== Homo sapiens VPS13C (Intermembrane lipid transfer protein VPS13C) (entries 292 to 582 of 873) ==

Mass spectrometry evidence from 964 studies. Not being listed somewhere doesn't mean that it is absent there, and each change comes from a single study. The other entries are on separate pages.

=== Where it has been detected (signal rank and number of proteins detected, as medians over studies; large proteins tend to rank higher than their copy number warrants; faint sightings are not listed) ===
• MO3.13 cells	no. 940 of 1800 (2 studies, 780 to 1100)
• glioma stem cells	no. 2000 of 8500 (2 studies, 530 to 3500)
• acute myeloid leukemia cells	no. 1400 of 4300 (1 study)
• urinary bladder	no. 1500 of 4600 (1 study)
• dermal microvascular endothelial cells	no. 1800 of 6700 (2 studies, 110 to 3500)
• ileum	no. 1300 of 3500 (1 study)
• MOLT-16 cells	no. 1300 of 3400 (1 study)
• olfactory bulb	no. 1200 of 3000 (2 studies, 560 to 1900)
• U251 cells	no. 1600 of 5400 (3 studies, 930 to 4300)
• UM-UC-3 cells	no. 1600 of 5200 (1 study)
• brain microvascular endothelial cells	no. 1500 of 4900 (5 studies, 1300 to 2400)
• monocyte-derived dendritic cells	no. 1000 of 2100 (1 study)
• colon	no. 1500 of 4400 (7 studies, 410 to 1900)
• colon mucosa	no. 1400 of 3700 (4 studies, 1000 to 1700)
• thoracic aorta	no. 1800 of 6800 (1 study)
• ovarian tumor	no. 1900 of 7300 (3 studies, 750 to 2200)
• patient-derived glioblastoma cells	no. 1400 of 4100 (1 study)
• tear fluid	no. 1300 of 3200 (2 studies, 420 to 2100)
• HAP1 cells	no. 1900 of 7100 (11 studies, middle half 1300 to 2300)
• pericytes (Homo sapiens with Severe acute respiratory syndrome coronavirus 2)	no. 1800 of 6500 (1 study)
• KGN cells	no. 1500 of 4600 (2 studies, 1100 to 2000)
• femoral artery	no. 1400 of 3600 (1 study)
• MM.1S cells	no. 1700 of 5600 (8 studies, middle half 1100 to 2200)
• monocytes	no. 1200 of 2900 (4 studies, 990 to 1500)
• OV81.2 cells	no. 1900 of 7200 (1 study)
• colon submucosa/wall	no. 1300 of 3000 (1 study)
• prostate cancer organoids	no. 1900 of 7100 (1 study)
• SK-MEL-28 cells	no. 2400 of 11000 (1 study)
• EBC-1 cells	no. 1900 of 7100 (1 study)
• HPAC cells	no. 1800 of 6100 (1 study)
• skin fibroblasts	no. 1500 of 4100 (5 studies, 990 to 4000)
• HSB-2 cells	no. 1300 of 3300 (1 study)
• iPSC-derived myoblasts	no. 1800 of 5700 (1 study)
• blood neutrophils	no. 1500 of 4000 (7 studies, 550 to 2300)
• HUVEC	no. 1900 of 6500 (5 studies, 1500 to 2900)
• limbal epithelial stem cells	no. 1500 of 4100 (1 study)
• KURAMOCHI cells	no. 1700 of 5100 (1 study)
• HCA2 fibroblasts	no. 1100 of 2000 (1 study)
• adrenal gland	no. 1900 of 6300 (3 studies, 1500 to 1900)
• bone marrow stromal stem cells	no. 1500 of 3700 (1 study)
• urothelial tumoroids	no. 1500 of 3800 (1 study)
• anterior lens capsule	no. 1800 of 5500 (1 study)
• melanoma	no. 2100 of 7300 (3 studies, 540 to 2600)
• skeletal muscle	no. 1500 of 3700 (6 studies, 730 to 2700)
• Ramos cells	no. 1800 of 5500 (4 studies, 770 to 2300)
• MCF10A cells	no. 2100 of 7300 (4 studies, 370 to 3100)
• breast tumor	no. 1700 of 4700 (4 studies, 950 to 3200)
• prostate tumor orthograft (Homo sapiens with Mus musculus)	no. 1300 of 3000 (1 study)
• AGS cells	no. 2000 of 6400 (2 studies, 850 to 3100)
• HaCaT cells (Homo sapiens with Human alphaherpesvirus 1)	no. 1900 of 5800 (1 study)
• 451Lu cells	no. 1500 of 4000 (1 study)
• low-grade serous ovarian cancer cells	no. 1400 of 3400 (1 study)
• BJ fibroblasts	no. 1200 of 2500 (1 study)
• fibroblastic foci	no. 1300 of 2700 (1 study)
• coronary artery smooth muscle cells	no. 1500 of 3700 (2 studies, 1100 to 1900)
• dermis	no. 1200 of 2500 (2 studies, 750 to 1700)
• pancreas	no. 1700 of 4500 (5 studies, 1000 to 2200)
• AML cells	no. 1900 of 5800 (4 studies, 260 to 3100)
• Hep3B2.1-7 cells	no. 2000 of 6600 (1 study)
• HLE-B3 cells	no. 1700 of 4600 (1 study)
• BT-474 cells	no. 1900 of 5800 (4 studies, 170 to 2800)
• myotubes	no. 1500 of 3700 (2 studies, 770 to 2300)
• esophagus	no. 1900 of 5900 (2 studies, 1900 to 2000)
• mitral valve	no. 1400 of 3000 (1 study)
• iPSC-derived astrocytes	no. 2100 of 6800 (4 studies, 720 to 3600)
• RPMI-8226 cells	no. 2000 of 6200 (2 studies, 1300 to 2700)
• exocrine pancreas	no. 1900 of 5800 (2 studies, 1600 to 2200)
• MEG-01 cells	no. 2200 of 7300 (2 studies, 2100 to 2200)
• CD8+ CAR-T cells	no. 2000 of 6400 (1 study)
• OVSAHO cells	no. 1800 of 5000 (1 study)
• RKO cells	no. 2100 of 6500 (6 studies, 990 to 2200)
• left ventricle	no. 1800 of 5000 (5 studies, 890 to 2400)
• medulloblastoma	no. 2300 of 7700 (2 studies, 2000 to 2500)
• metastatic pancreatic ductal adenocarcinoma tumor	no. 2200 of 7000 (1 study)
• cardiac fibroblasts	no. 1300 of 2400 (1 study)
• kidney tubules	no. 1800 of 5000 (1 study)
• A375 cells	no. 2000 of 6200 (9 studies, middle half 1800 to 2600)
• H4 cells	no. 1900 of 5100 (1 study)
• Tig120 fibroblasts	no. 1500 of 3500 (1 study)
• Panc 10.05 cells	no. 1900 of 5500 (1 study)
• circulating osteoprogenitor cells	no. 1400 of 2900 (1 study)
• HMC3 cells	no. 2400 of 8200 (1 study)
• B-ALL cells	no. 1100 of 1800 (1 study)
• SKOV3-IP1 cells	no. 2100 of 6300 (1 study)
• pancreatic tumor stroma	no. 1200 of 1900 (1 study)
• endothelial colony forming cells	no. 2400 of 8300 (1 study)
• cancer cell lines	no. 2200 of 6900 (2 studies, 1100 to 3300)
• MKL-1 cells (Homo sapiens with Merkel cell polyomavirus)	no. 1700 of 3900 (1 study)
• differentiated neurons	no. 1500 of 3200 (1 study)
• prostate	no. 1800 of 4700 (2 studies, 1500 to 2200)
• HaCaT cells	no. 2300 of 7100 (4 studies, 1900 to 3200)
• induced regulatory T cells	no. 1600 of 3500 (1 study)
• mature monocyte-derived dendritic cells (Homo sapiens with human herpesvirus 2)	no. 1700 of 3800 (1 study)
• glioblastoma cells	no. 2300 of 7200 (3 studies, 320 to 2400)
• umbilical vein endothelial cells	no. 2100 of 5900 (3 studies, 1600 to 4400)
• CHP-212 cells	no. 1200 of 1900 (1 study)
• colon goblet cells	no. 2300 of 6800 (1 study)
• HCT116 cells	no. 2300 of 6700 (19 studies, middle half 1600 to 3500)
• OV231 cells	no. 2300 of 7200 (1 study)
• MD55A3 cells	no. 2400 of 7700 (1 study)
• PNT1A cells	no. 2000 of 5300 (1 study)
• AsPC-1 cells	no. 2300 of 6700 (1 study)
• astrocytes	no. 2100 of 5600 (1 study)
• colorectal tumor	no. 2000 of 5100 (4 studies, 1600 to 2100)
• KYSE-270 cells	no. 2600 of 8300 (1 study)
• SW1990 cells	no. 2400 of 7000 (1 study)
• CD8+ T cells	no. 1400 of 2400 (2 studies, 1300 to 1500)
• T-ALL cells	no. 2500 of 7500 (1 study)
• monocyte-derived mature dendritic cells (Homo sapiens with Human alphaherpesvirus 2)	no. 1800 of 3900 (1 study)
• carotid artery	no. 1300 of 2200 (1 study)
• DAOY cells	no. 2400 of 7000 (1 study)
• PSN1 cells	no. 2700 of 8900 (1 study)
• pluripotent stem cell-derived neurons	no. 1800 of 4100 (1 study)
• bone marrow	no. 1800 of 3800 (2 studies, 1200 to 2400)
• medulloblastoma tumor	no. 2600 of 8300 (1 study)
• A549 cells (Homo sapiens with Human adenovirus C serotype 5)	no. 2100 of 5600 (1 study)
• soleus muscle	no. 2000 of 4700 (2 studies, 1900 to 2000)
• epithelium overlying fibroblastic foci	no. 1400 of 2500 (1 study)
• BJ-5ta cells	no. 2300 of 6400 (1 study)
• temporal artery	no. 1900 of 4200 (1 study)
• cerebellum	no. 1800 of 3700 (3 studies, 1300 to 2000)
• skeletal muscle fibers	no. 1400 of 2400 (4 studies, 1000 to 1800)
• MNT-1 cells	no. 2200 of 5800 (2 studies, 1600 to 2800)
• SH-SY5Y cells	no. 2500 of 7500 (13 studies, middle half 1400 to 3100)
• MCF-7 cells	no. 2400 of 6900 (17 studies, middle half 1300 to 3200)
• occipital artery	no. 1900 of 4200 (1 study)
• liver metastasis	no. 2400 of 7000 (1 study)
• KMS-34 cells	no. 2000 of 4700 (1 study)
• mature monocyte-derived dendritic cells	no. 1800 of 3800 (1 study)
• right atrial appendage	no. 1800 of 3900 (1 study)
• SNU-387 cells	no. 2300 of 6300 (2 studies, 400 to 4300)
• olfactory mucosa	no. 1700 of 3300 (1 study)
• temporal cortex	no. 2000 of 4800 (2 studies, 1900 to 2100)
• fibroblasts (Homo sapiens with Human betaherpesvirus 5)	no. 2400 of 6900 (1 study)
• HPB-ALL cells	no. 1700 of 3200 (1 study)
• T cells	no. 1900 of 4000 (7 studies, 1300 to 3200)
• monocyte-derived mature dendritic cells	no. 1800 of 3900 (1 study)
• Mast97 cells	no. 2800 of 8700 (1 study)
• MV4-11 cells	no. 2400 of 6700 (5 studies, 940 to 3100)
• germinal vesicle oocytes	no. 2300 of 6000 (1 study)
• HL-60 cells	no. 2300 of 5800 (2 studies, 2200 to 2300)
• glomerulus	no. 1300 of 1900 (3 studies, 1200 to 2500)
• PANC-1 cells	no. 2500 of 7200 (4 studies, 2000 to 4200)
• SU.86.86 cells	no. 2700 of 7900 (1 study)
• CHLA-266 cells	no. 1600 of 2700 (1 study)
• HFF-1 cells	no. 2600 of 7200 (2 studies, 2200 to 2900)
• AMO-1 cells	no. 2200 of 5300 (1 study)
• glioblastoma tumor	no. 1700 of 3100 (1 study)
• transplanted colon organoids	no. 2100 of 4700 (1 study)
• lymphoma cell lines	no. 2900 of 9100 (1 study)
• MIA PaCa-2 cells	no. 2500 of 6900 (4 studies, 2100 to 4600)
• PEO1 cells	no. 2400 of 6300 (1 study)
• brain	no. 2200 of 5100 (3 studies, 1200 to 2400)
• HepG2 cells	no. 2500 of 6700 (17 studies, middle half 1800 to 3400)
• astrocytes (Homo sapiens with Severe acute respiratory syndrome coronavirus 2)	no. 2300 of 5600 (1 study)
• brainstem	no. 1900 of 4000 (1 study)
• right ventricle myocardium	no. 1600 of 2600 (1 study)
• SNU-423 cells	no. 2500 of 6600 (1 study)
• NB4 cells	no. 2400 of 6000 (1 study)
• articular chondrocytes	no. 2600 of 7200 (1 study)
• astrocytes (Homo sapiens with Human immunodeficiency virus 1 with Severe acute respiratory syndrome coronavirus 2)	no. 2300 of 5600 (1 study)
• HT-29 cells	no. 2700 of 7500 (5 studies, 900 to 3300)
• left ventricle myocardium	no. 1600 of 2700 (1 study)
• SGBS preadipocytes	no. 1600 of 2600 (1 study)
• MDA-MB-231 cells	no. 2400 of 5900 (17 studies, middle half 1600 to 3500)
• BxPC-3 cells	no. 1800 of 3400 (2 studies)
• LNCaP cells	no. 2500 of 6100 (6 studies, 600 to 3900)
• LPS141 cells	no. 2600 of 6600 (1 study)
• mammary xenograft tumor (Homo sapiens with Mus musculus)	no. 2900 of 8100 (1 study)
• mobilized peripheral blood CD34+ cells	no. 2900 of 8300 (1 study)
• cultured adipocytes	no. 2500 of 6000 (1 study)
• kidney	no. 2000 of 3900 (5 studies, 1800 to 2500)
• low-grade serous ovarian carcinoma cell lines	no. 2400 of 5500 (1 study)
• mature monocyte-derived dendritic cells (Homo sapiens with human herpesvirus 1)	no. 2000 of 3800 (1 study)
• RMG-1 cells	no. 1600 of 2500 (1 study)
• RERF-LC-KJ cells	no. 1800 of 3300 (1 study)
• tumor-associated macrophages	no. 2200 of 4700 (2 studies, 1500 to 2900)
• granulosa cells	no. 2300 of 5200 (2 studies, 1300 to 3400)
• liver	no. 2300 of 5000 (12 studies, middle half 1500 to 2900)
• frontal cortex	no. 2000 of 3900 (4 studies, 550 to 2400)
• intrahepatic cholangiocarcinoma cell lines	no. 1700 of 2700 (1 study)
• bronchial epithelial cells (Homo sapiens with Severe acute respiratory syndrome-related coronavirus)	no. 2400 of 5400 (1 study)
• microglia	no. 2800 of 7200 (1 study)
• muscle-tendon tissue	no. 1800 of 3000 (1 study)
• MAST109 cells	no. 3100 of 8700 (1 study)
• NCI-H660 cells	no. 3200 of 9500 (1 study)
• urothelial tumor cells	no. 2000 of 3700 (1 study)
• OVCAR-3 cells	no. 3100 of 8700 (2 studies, 2600 to 3600)
• SK-N-SH cells (Homo sapiens with Severe acute respiratory syndrome coronavirus 2)	no. 2300 of 4600 (1 study)
• meibomian gland carcinoma cells	no. 2000 of 3800 (1 study)
• DLD-1 cells	no. 2900 of 7800 (4 studies, 840 to 3500)
• hepatocytes	no. 2400 of 5100 (1 study)
• induced hepatocytes	no. 2600 of 5900 (1 study)
• leukemic stem/progenitor cells	no. 3000 of 7800 (1 study)
• cartilage chondrocytes	no. 1900 of 3100 (1 study)
• SiHa cells (Homo sapiens with Human papillomavirus type 16)	no. 2100 of 3900 (1 study)
• VL-17A cells	no. 2600 of 6100 (1 study)
• prostate cancer cells	no. 3100 of 8400 (2 studies, 1900 to 4200)
• sonicate fluid	no. 1800 of 2700 (1 study)
• cholangiocytes	no. 2900 of 7500 (1 study)
• neutrophils	no. 1900 of 3100 (2 studies, 1500 to 2200)
• RPTEC/TERT1 cells	no. 2100 of 4000 (1 study)
• PC-3 cells	no. 2700 of 6400 (9 studies, middle half 2300 to 3800)
• K562 cells	no. 2900 of 7000 (16 studies, middle half 2000 to 3900)
• anus	no. 1700 of 2600 (1 study)
• subcutaneous adipose tissue	no. 2200 of 3900 (3 studies, 860 to 2800)
• activated CD4+ T cells	no. 2000 of 3400 (1 study)
• myocardium	no. 2700 of 6000 (1 study)
• 293T cells	no. 3000 of 7600 (1 study)
• cerebral organoids	no. 2900 of 7200 (4 studies, 2700 to 3400)
• substantia nigra	no. 2500 of 5000 (2 studies, 2300 to 2600)
• 293T cells (Homo sapiens with Severe acute respiratory syndrome coronavirus 2)	no. 3000 of 7600 (1 study)
• placental villi	no. 2000 of 3200 (1 study)
• P12-ICHIKAWA cells	no. 2000 of 3300 (1 study)
• EA.hy926 cells	no. 3100 of 7900 (2 studies, 2800 to 3400)
• CD8+ T cell clones	no. 1900 of 2800 (1 study)
• neuroepithelial stem cells	no. 2000 of 3200 (1 study)
• sensorimotor cortex	no. 2000 of 3200 (1 study)
• bronchial epithelial cells	no. 2400 of 4600 (2 studies, 2300 to 2400)
• pheochromocytoma cells	no. 2100 of 3600 (1 study)
• brown adipocytes	no. 1900 of 3100 (1 study)
• spleen	no. 2000 of 3200 (1 study)
• SCaBER cells	no. 2600 of 5400 (1 study)
• bronchial epithelial cells (Homo sapiens with Severe acute respiratory syndrome coronavirus 2)	no. 2600 of 5400 (1 study)
• parietal cortex	no. 2200 of 3700 (1 study)
• coronary artery endothelial cells	no. 2200 of 3900 (2 studies, 2100 to 2400)
• OMM2.5 cells	no. 2000 of 3400 (1 study)
• bone marrow mesenchymal progenitor cells	no. 2100 of 3500 (1 study)
• KG-1 cells	no. 2800 of 6000 (1 study)
• ERα-CALUX cells	no. 2500 of 4700 (1 study)
• JHOC-5 cells	no. 3000 of 6900 (2 studies, 1500 to 4400)
• KM12SM cells	no. 2900 of 6700 (1 study)
• Flp-In T-REx 293 cells	no. 3300 of 8300 (1 study)
• dermal fibroblasts	no. 2700 of 5700 (9 studies, middle half 2300 to 2800)
• MFM223 and MDA-MB-231 cells	no. 3000 of 6900 (1 study)
• iPSC-derived dopaminergic neurons	no. 3400 of 8800 (1 study)
• bile duct	no. 2500 of 4600 (1 study)
• middle temporal gyrus	no. 2100 of 3200 (1 study)
• KCNR cells	no. 3400 of 8700 (1 study)
• gastric cancer cell lines	no. 3200 of 7500 (1 study)
• heart	no. 2200 of 3500 (2 studies, 1400 to 2900)
• H226 cells	no. 2100 of 3100 (1 study)
• imBMEP-A cells	no. 2200 of 3500 (1 study)
• cytotrophoblast progenitor cells	no. 2000 of 2900 (1 study)
• A2780 cells	no. 2900 of 6300 (2 studies, 1700 to 4100)
• placental villi (Homo sapiens with Zika virus)	no. 2100 of 3200 (1 study)
• aortic valve	no. 2300 of 3800 (1 study)
• SW480 and SW620 cells	no. 2200 of 3700 (1 study)
• N/TERT-1 keratinocytes	no. 3100 of 6900 (1 study)
• SK-N-BE(2) cells	no. 3000 of 6600 (2 studies, 2900 to 3100)
• induced pluripotent stem cells	no. 3200 of 7500 (10 studies, middle half 2800 to 3700)
• 2-cell embryo	no. 2900 of 6100 (1 study)
• hippocampus	no. 2400 of 4200 (3 studies, 1200 to 2400)
• temporal lobe	no. 2300 of 3800 (1 study)
• HEK293T cells	no. 3200 of 7100 (21 studies, middle half 1100 to 3500)
• frontal lobe	no. 2000 of 3000 (1 study)
• HEK293 cells	no. 3200 of 7100 (25 studies, middle half 1700 to 4200)
• KM12C cells	no. 3100 of 6800 (1 study)
• low-density neutrophils	no. 2200 of 3200 (1 study)
• HFF-1 cells (Homo sapiens with Human betaherpesvirus 5)	no. 2700 of 5100 (1 study)
• Huh7 cells (Homo sapiens with Severe acute respiratory syndrome coronavirus 2)	no. 3300 of 7600 (1 study)
• NCI-H2030 cells	no. 3000 of 6200 (1 study)
• H1299 cells	no. 3300 of 7500 (2 studies, 2600 to 4100)
• H4 neuroglioma cells	no. 2300 of 3500 (1 study)
• T-REx-293 cells	no. 3300 of 7100 (2 studies, 2900 to 3600)
• LGG275 astrocytoma cells	no. 2800 of 5300 (1 study)
• colorectal adenoma	no. 2800 of 5200 (2 studies, 2400 to 3200)
• H441 cells	no. 3400 of 7700 (2 studies, 2900 to 3900)
• LX-2 cells	no. 3300 of 7300 (2 studies, 2400 to 4200)
• keratinocytes	no. 2600 of 4300 (3 studies, 2000 to 2800)
• Huh7 cells	no. 3400 of 7500 (8 studies, middle half 2200 to 4200)
• OE33 cells	no. 2900 of 5500 (1 study)
• CHME3 cells	no. 2500 of 3800 (1 study)
• iPSC-derived cardiomyocytes	no. 3200 of 6500 (3 studies, 2500 to 3900)
• HEK293 Flp-In cells	no. 3700 of 8400 (1 study)
• SeAx cells	no. 2400 of 3500 (1 study)
• 22Rv1 cells	no. 3100 of 6000 (5 studies, 1400 to 4600)
• PLB-985 cells	no. 3100 of 5900 (1 study)
• trophoblast stem cells	no. 2900 of 5200 (2 studies, 2500 to 3400)
• LNCaP AI cells	no. 3300 of 6700 (1 study)
• iPSC-derived neurons	no. 3500 of 7500 (4 studies, 2400 to 4600)
• skin organoid epidermis	no. 3400 of 7100 (1 study)
• iPSC-derived midbrain progenitor cells	no. 3300 of 6700 (1 study)
• HCT-15 cells	no. 3000 of 5400 (1 study)
• QH cells	no. 2500 of 3500 (1 study)
• oral squamous cell carcinoma	no. 2800 of 4600 (1 study)
• SW620 cells	no. 3500 of 6800 (3 studies, 1900 to 3600)
• skin tumor	no. 3400 of 6500 (1 study)
• hESC-derived organoids	no. 3600 of 7200 (1 study)
• endometrium	no. 2700 of 4000 (1 study)
• SK-N-BE(2) cells (Homo sapiens with Human alphaherpesvirus 3)	no. 3200 of 5600 (1 study)